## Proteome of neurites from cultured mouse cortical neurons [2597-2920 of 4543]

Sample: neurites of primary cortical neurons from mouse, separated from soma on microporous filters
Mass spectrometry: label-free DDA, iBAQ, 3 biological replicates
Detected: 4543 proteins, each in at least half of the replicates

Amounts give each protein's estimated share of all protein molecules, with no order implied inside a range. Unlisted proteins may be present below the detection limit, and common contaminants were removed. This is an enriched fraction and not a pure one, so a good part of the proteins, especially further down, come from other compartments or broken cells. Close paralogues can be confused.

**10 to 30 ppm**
Uncharacterized protein C1orf21 homolog (1700025G04Rik)
Protein Njmu-R1 (5730455P16Rik)
Mth938 domain-containing protein (Aamdc)
Phospholipid-transporting ATPase ABCA3 (Abca3)
Palmitoyl-protein thioesterase ABHD10, mitochondrial (Abhd10)
Alpha/beta hydrolase domain-containing protein 17A (Abhd17a)
Very long-chain specific acyl-CoA dehydrogenase, mitochondrial (Acadvl)
Alpha-actinin-4 (Actn4)
Activin receptor type-1 (Acvr1)
ADP-ribosylhydrolase ARH3 (Adprs)
1-acyl-sn-glycerol-3-phosphate acyltransferase epsilon (Agpat5)
A-kinase anchor protein 10, mitochondrial (Akap10)
Chitobiosyldiphosphodolichol beta-mannosyltransferase (Alg1)
Dolichyl-phosphate beta-glucosyltransferase (Alg5)
Serine/threonine-protein phosphatase 6 regulatory ankyrin repeat subunit A (Ankrd28)
Annexin A1 (Anxa1)
Methylthioribulose-1-phosphate dehydratase (Apip)
ADP-ribosylation factor GTPase-activating protein 2 (Arfgap2)
Rho guanine nucleotide exchange factor 9 (Arhgef9)
E3 ubiquitin-protein ligase ARIH2 (Arih2)
ADP-ribosylation factor-like protein 5A (Arl5a)
cAMP-regulated phosphoprotein 21 (Arpp21)
Argininosuccinate synthase (Ass1)
Autophagy-related protein 101 (Atg101)
Autophagy-related protein 16-1 (Atg16l1)
Bcl2-associated agonist of cell death (Bad)
Beclin-1 (Becn1)
Biogenesis of lysosome-related organelles complex 1 subunit 1 (Bloc1s1)
Flavin reductase (NADPH) (Blvrb)
BMP/retinoic acid-inducible neural-specific protein 2 (Brinp2)
BTB/POZ domain-containing protein 8 (Btbd8)
Complement C1q subcomponent subunit B (C1qb)
Voltage-dependent N-type calcium channel subunit alpha-1B (Cacna1b)
Voltage-dependent R-type calcium channel subunit alpha-1E (Cacna1e)
Multifunctional protein CAD (Cad)
Cell adhesion molecule 1 (Cadm1)
Calumenin (Calu)
Capping protein, Arp2/3 and myosin-I linker protein 3 (Carmil3)
Cytosolic arginine sensor for mTORC1 subunit 2 (Castor2)
Voltage-dependent calcium channel beta subunit-associated regulatory protein (Cbarp)
Coiled-coil domain-containing protein 124 (Ccdc124)
Coiled-coil domain-containing protein 50 (Ccdc50)
Cyclin-Y-like protein 1 (Ccnyl1)
Copper chaperone for superoxide dismutase (Ccs)
CD44 antigen (Cd44)
Cell division cycle protein 23 homolog (Cdc23)
Cyclin-dependent kinase inhibitor 1B (Cdkn1b)
Coiled-coil-helix-coiled-coil-helix domain-containing protein 7 (Chchd7)
Cytosolic iron-sulfur assembly component 2B (Ciao2b)
Claudin domain-containing protein 1 (Cldnd1)
Protein CLEC16A (Clec16a)
C-type lectin domain family 2 member L (Clec2l)
CXADR-like membrane protein (Clmp)
UMP-CMP kinase 2, mitochondrial (Cmpk2)
Contactin-associated protein-like 4 (Cntnap4)
COMM domain-containing protein 1 (Commd1)
COMM domain-containing protein 2 (Commd2)
COMM domain-containing protein 4 (Commd4)
Ubiquinone biosynthesis O-methyltransferase, mitochondrial (Coq3)
Cytochrome c oxidase assembly protein COX20, mitochondrial (Cox20)
Ceruloplasmin (Cp)
Serine/threonine-protein phosphatase CPPED1 (Cpped1)
Carnitine O-acetyltransferase (Crat)
Protein cereblon (Crbn)
Macrophage colony-stimulating factor 1 (Csf1)
Casein kinase I isoform gamma-1 (Csnk1g1)
Cysteine and glycine-rich protein 1 (Csrp1)
CTP synthase 2 (Ctps2)
Cullin-4A (Cul4a)
Ubiquitin carboxyl-terminal hydrolase CYLD (Cyld)
Disabled homolog 2-interacting protein (Dab2ip)
Protein DDI1 homolog 2 (Ddi2)
Spliceosome RNA helicase Ddx39b (Ddx39b)
Derlin-1 (Derl1)
Deoxyguanosine kinase, mitochondrial (Dguok)
Diablo IAP-binding mitochondrial protein (Diablo)
DIS3-like exonuclease 2 (Dis3l2)
DnaJ homolog subfamily C member 7 (Dnajc7)
Double C2-like domain-containing protein alpha (Doc2a)
Deoxyhypusine hydroxylase (Dohh)
2-(3-amino-3-carboxypropyl)histidine synthase subunit 1 (Dph1)
Dolichol-phosphate mannosyltransferase subunit 1 (Dpm1)
Dystrobrevin alpha (Dtna)
Evolutionarily conserved signaling intermediate in Toll pathway, mitochondrial (Ecsit)
Endothelial differentiation-related factor 1 (Edf1)
EEF1A lysine methyltransferase 2 (Eef1akmt2)
Eukaryotic translation elongation factor 1 epsilon-1 (Eef1e1)
Selenocysteine-specific elongation factor (Eefsec)
Eukaryotic translation initiation factor 3 subunit A (Eif3a)
Eukaryotic translation initiation factor 3 subunit H (Eif3h)
Eukaryotic translation initiation factor 5B (Eif5b)
Elongator complex protein 2 (Elp2)
ER membrane protein complex subunit 1 (Emc1)
ER membrane protein complex subunit 3 (Emc3)
ER membrane protein complex subunit 8 (Emc8)
Oxaloacetate tautomerase FAHD1, mitochondrial (Fahd1)
Family with sequence similarity 124, member A (Fam124a)
Protein FAM241B (Fam241b)
Protein FAM91A1 (Fam91a1)
F-box/LRR-repeat protein 15 (Fbxl15)
F-box/WD repeat-containing protein 9 (Fbxw9)
Fermitin family homolog 2 (Fermt2)
Ras GTPase-activating protein-binding protein 2 (G3bp2)
Gamma-aminobutyric acid receptor subunit alpha-3 (Gabra3)
Guanidinoacetate N-methyltransferase (Gamt)
Glycerophosphodiester phosphodiesterase 1 (Gde1)
Guanine nucleotide-binding protein G(olf) subunit alpha (Gnal)
Glucosamine-6-phosphate deaminase 1 (Gnpda1)
Glypican-3 (Gpc3)
Glypican-6 (Gpc6)
Glycogen [starch] synthase, muscle (Gys1)
Hydroxyacyl-coenzyme A dehydrogenase, mitochondrial (Hadh)
Trifunctional enzyme subunit beta, mitochondrial (Hadhb)
Potassium/sodium hyperpolarization-activated cyclic nucleotide-gated channel 1 (Hcn1)
Haloacid dehalogenase-like hydrolase domain-containing protein 3 (Hdhd3)
E3 ubiquitin-protein ligase HECTD3 (Hectd3)
Methyltransferase HEMK2 (Hemk2)
HECT-type E3 ubiquitin transferase (Herc1)
Probable E3 ubiquitin-protein ligase HERC4 (Herc4)
Hexosaminidase D (Hexd)
Signal peptide peptidase (Hm13)
Heterogeneous nuclear ribonucleoprotein H (Hnrnph1)
Heat shock 70 kDa protein 13 (Hspa13)
Hyccin 2 (Hycc2)
MICOS complex subunit Mic60 (Immt)
Phosphatidylinositide phosphatase SAC2 (Inpp5f)
IQ motif and SEC7 domain-containing protein 2 (Iqsec2)
Integrin beta-1 (Itgb1)
Inositol 1,4,5-trisphosphate-gated calcium channel ITPR1 (Itpr1)
Kv channel-interacting protein 4 (Kcnip4)
UPF0606 protein KIAA1549 (Kiaa1549)
Kinesin heavy chain isoform 5A (Kif5a)
Mast/stem cell growth factor receptor Kit (Kit)
Lysosome-associated membrane glycoprotein 2 (Lamp2)
Probable leucine--tRNA ligase, mitochondrial (Lars2)
LHFPL tetraspan subfamily member 4 protein (Lhfpl4)
LIM and calponin homology domains-containing protein 1 (Limch1)
Vesicular integral-membrane protein VIP36 (Lman2)
Lysophospholipid acyltransferase LPCAT4 (Lpcat4)
Leucine-rich repeat-containing protein 20 (Lrrc20)
Leucine rich repeat containing 73 (Lrrc73)
LYR motif-containing protein 4 (Lyrm4)
ADP-ribose glycohydrolase MACROD1 (Macrod1)
Membrane-associated guanylate kinase, WW and PDZ domain-containing protein 1 (Magi1)
Membrane-associated guanylate kinase, WW and PDZ domain-containing protein 2 (Magi2)
Amine oxidase [flavin-containing] B (Maob)
Mitogen-activated protein kinase kinase kinase kinase 5 (Map4k5)
C-Jun-amino-terminal kinase-interacting protein 1 (Mapk8ip1)
Mitogen-activated protein kinase 9 (Mapk9)
Microtubule-associated protein RP/EB family member 2 (Mapre2)
Protein MEMO1 (Memo1)
Methionine aminopeptidase 2 (Metap2)
Lactadherin (Mfge8)
Calcium uptake protein 3, mitochondrial (Micu3)
Ubiquitin carboxyl-terminal hydrolase MINDY-1 (Mindy1)
Misshapen-like kinase 1 (Mink1)
ER membrane protein complex subunit 5 (Mmgt1)
Molybdopterin synthase sulfur carrier subunit (Mocs2)
Adenylyltransferase and sulfurtransferase MOCS3 (Mocs3)
Myelin protein zero-like protein 1 (Mpzl1)
Methylthioribose-1-phosphate isomerase (Mri1)
Large ribosomal subunit protein uL10m (Mrpl10)
Large ribosomal subunit protein uL16m (Mrpl16)
Large ribosomal subunit protein uL23m (Mrpl23)
Large ribosomal subunit protein uL24m (Mrpl24)
Large ribosomal subunit protein mL46 (Mrpl46)
Large ribosomal subunit protein uL29m (Mrpl47)
Small ribosomal subunit protein uS11m (Mrps11)
Small ribosomal subunit protein uS5m (Mrps5)
Small ribosomal subunit protein uS9m (Mrps9)
Myocardin-related transcription factor B (Mrtfb)
Cytochrome b (Mt-Cyb)
Phosphatidylinositol-3-phosphate phosphatase MTMR1 (Mtmr1)
Myeloid-associated differentiation marker (Myadm)
Myosin-11 (Myh11)
Unconventional myosin-XVI (Myo16)
Unconventional myosin-Ib (Myo1b)
N-alpha-acetyltransferase 50 (Naa50)
NCK-interacting protein with SH3 domain (Nckipsd)
NADH dehydrogenase [ubiquinone] 1 alpha subcomplex assembly factor 3 (Ndufaf3)
NADH:ubiquinone oxidoreductase core subunit V3 (Ndufv3)
Nectin-3 (Nectin3)
Protein kinase C-binding protein NELL2 (Nell2)
Cysteine desulfurase (Nfs1)
60S ribosome subunit biogenesis protein NIP7 homolog (Nip7)
Nocturnin (Noct)
GTPase NRas (Nras)
NMDA receptor synaptonuclear signaling and neuronal migration factor (Nsmf)
N-terminal Xaa-Pro-Lys N-methyltransferase 1 (Ntmt1)
Cytosolic Fe-S cluster assembly factor NUBP2 (Nubp2)
Obscurin (Obscn)
Oligophrenin-1 (Ophn1)
Oxysterol-binding protein-related protein 10 (Osbpl10)
Mitochondrial inner membrane protein OXA1L (Oxa1l)
Serine/threonine-protein kinase PAK 6 (Pak6)
Palmdelphin (Palmd)
Poly(rC)-binding protein 3 (Pcbp3)
Protocadherin 17 (Pcdh17)
Protocadherin-19 (Pcdh19)
Protocadherin-8 (Pcdh8)
Prenylcysteine oxidase 1-like (Pcyox1l)
Protein disulfide-isomerase A4 (Pdia4)
Proenkephalin-A (Penk)
Pyroglutamyl-peptidase 1 (Pgpep1)
Pyridoxal phosphate phosphatase PHOSPHO2 (Phospho2)
Phosphatidylinositol 4-kinase type 2-alpha (Pi4k2a)
Serine/threonine-protein kinase N1 (Pkn1)
1-phosphatidylinositol 4,5-bisphosphate phosphodiesterase eta-2 (Plch2)
Phospholipid scramblase 3 (Plscr3)
Phosphomevalonate kinase (Pmvk)
Podocalyxin-like protein 2 (Podxl2)
Liprin-alpha 4 (Ppfia4)
Peptidyl-prolyl cis-trans isomerase H (Ppih)
Serine/threonine-protein phosphatase 2A 55 kDa regulatory subunit B gamma isoform (Ppp2r2c)
Serine/threonine-protein phosphatase 2B catalytic subunit gamma isoform (Ppp3cc)
Serine/threonine-protein phosphatase 4 catalytic subunit (Ppp4c)
Phosphatidylinositol 3,4,5-trisphosphate-dependent Rac exchanger 1 protein (Prex1)
Protein kinase C zeta type (Prkcz)
Neurotrypsin (Prss12)
PH and SEC7 domain-containing protein 1 (Psd)
Receptor-type tyrosine-protein phosphatase alpha (Ptpra)
Uncharacterized protein C1orf198 homolog (Q8C3W1)
R3H and coiled-coil domain-containing protein 1 (R3hcc1)
Rab11 family-interacting protein 1 (Rab11fip1)
Rab11 family-interacting protein 5 (Rab11fip5)
Ras-related protein Rab-24 (Rab24)
Rab-3A-interacting protein (Rab3ip)
RalA-binding protein 1 (Ralbp1)
Ras-related protein Rap-1A (Rap1a)
GTP-binding protein REM 2 (Rem2)
Protein RER1 (Rer1)
Reticulophagy regulator 2 (Retreg2)
Regulating synaptic membrane exocytosis protein 3 (Rims3)
E3 ubiquitin-protein ligase RNF130 (Rnf130)
Ribulose-phosphate 3-epimerase (Rpe)
Large ribosomal subunit protein eL29 (Rpl29)
Large ribosomal subunit protein uL2 (Rpl8)
Ras-related GTP-binding protein A (Rraga)
Reticulon-4 receptor (Rtn4r)
Sterile alpha motif domain-containing protein 14 (Samd14)
Protein Smaug homolog 2 (Samd4b)
Sec1 family domain-containing protein 2 (Scfd2)
Epimerase family protein SDR39U1 (Sdr39u1)
Translocation protein SEC62 (Sec62)
Selenoprotein F (Selenof)
Neuronal-specific septin-3 (Septin3)
SERPINE1 mRNA-binding protein 1 (Serbp1)
Pigment epithelium-derived factor (Serpinf1)
Neuroserpin (Serpini1)
Splicing factor, proline- and glutamine-rich (Sfpq)
SH3 and multiple ankyrin repeat domains protein 3 (Shank3)
SLAIN motif-containing protein 2 (Slain2)
Excitatory amino acid transporter 3 (Slc1a1)
Sodium-dependent phosphate transporter 2 (Slc20a2)
Solute carrier family 22 member 23 (Slc22a23)
Solute carrier family 23 member 2 (Slc23a2)
Peroxisomal membrane protein PMP34 (Slc25a17)
Mitochondrial adenyl nucleotide antiporter SLC25A23 (Slc25a23)
Mitochondrial adenyl nucleotide antiporter SLC25A25 (Slc25a25)
Sodium-coupled neutral amino acid symporter 1 (Slc38a1)
Large neutral amino acids transporter small subunit 2 (Slc7a8)
SLIT and NTRK-like protein 4 (Slitrk4)
Staphylococcal nuclease domain-containing protein 1 (Snd1)
Small nuclear ribonucleoprotein F (Snrpf)
Alpha-1-syntrophin (Snta1)
Sorbin and SH3 domain-containing protein 1 (Sorbs1)
VPS10 domain-containing receptor SorCS2 (Sorcs2)
Spastin (Spast)
Signal peptidase complex subunit 3 (Spcs3)
Protein spire homolog 1 (Spire1)
Testican-3 (Spock3)
Signal recognition particle 19 kDa protein (Srp19)
Signal recognition particle subunit SRP54 (Srp54)
Signal recognition particle subunit SRP68 (Srp68)
Signal recognition particle receptor subunit beta (Srprb)
Translocon-associated protein subunit delta (Ssr4)
Signal transducing adapter molecule 2 (Stam2)
Serine/threonine-protein kinase STK11 (Stk11)
Serine/threonine-protein kinase 38 (Stk38)
Synaptic vesicle glycoprotein 2C (Sv2c)
Synaptotagmin-2 (Syt2)
Alpha-globin transcription factor CP2 (Tfcp2)
Transforming growth factor-beta receptor-associated protein 1 (Tgfbrap1)
Threonine synthase-like 1 (Thnsl1)
Thrombospondin type-1 domain-containing protein 7A (Thsd7a)
Metalloproteinase inhibitor 3 (Timp3)
Transketolase-like protein 1 (Tktl1)
Delta(14)-sterol reductase TM7SF2 (Tm7sf2)
Calcium load-activated calcium channel (Tmco1)
Transmembrane emp24 domain-containing protein 7 (Tmed7)
Tomoregulin-2 (Tmeff2)
Transmembrane protein 198 (Tmem198)
Transmembrane protein 205 (Tmem205)
Protein disulfide-isomerase TMX3 (Tmx3)
Mitochondrial import receptor subunit TOM6 homolog (Tomm6)
Nucleoprotein TPR (Tpr)
Trafficking protein particle complex subunit 11 (Trappc11)
Trafficking protein particle complex 8 (Trappc8)
TSC22 domain family protein 3 (Tsc22d3)
Tetraspanin-31 (Tspan31)
Tetraspanin-9 (Tspan9)
Ubiquitin-associated domain-containing protein 1 (Ubac1)
Ubiquitin-conjugating enzyme E2 D2 (Ube2d2)
Ubiquitin-conjugating enzyme E2 Q1 (Ube2q1)
Ubiquitin-like protein 5 (Ubl5)
Upstream-binding protein 1 (Ubp1)
E3 ubiquitin-protein ligase UBR3 (Ubr3)
UBX domain-containing protein 4 (Ubxn4)
Protein unc-119 homolog A (Unc119)
UPF3 regulator of nonsense transcripts homolog B (yeast) (Upf3b)
Uroporphyrinogen decarboxylase (Urod)
Vasodilator-stimulated phosphoprotein (Vasp)
Vacuolar ATPase assembly integral membrane protein Vma21 (Vma21)
Vacuolar ATPase assembly protein VMA22 (Vma22)
Intermembrane lipid transfer protein VPS13C (Vps13c)
Vam6/Vps39-like protein (Vps39)
Vacuolar protein sorting-associated protein 41 homolog (Vps41)
WASH complex subunit 1 (Washc1)
WD repeat-containing protein 11 (Wdr11)
WD repeat-containing protein 26 (Wdr26)
WD repeat-containing protein 91 (Wdr91)
XK-related protein 4 (Xkr4)
Protein archease (Zbtb8os)
Zinc finger protein ZPR1 (Zpr1)